== Sus scrofa SDHAF1 (succinate dehydrogenase complex assembly factor 1) ==

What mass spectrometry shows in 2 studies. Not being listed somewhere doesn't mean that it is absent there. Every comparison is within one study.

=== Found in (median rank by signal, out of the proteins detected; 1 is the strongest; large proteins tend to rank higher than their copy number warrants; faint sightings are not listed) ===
  right ventricle: no. 1800 of 5000 (1 study)
  left ventricle: no. 2300 of 5000 (1 study)
  left atrium: no. 2600 of 5200 (1 study)
  pancreas: no. 3100 of 6900 (1 study)
  right atrium: no. 2800 of 5200 (1 study)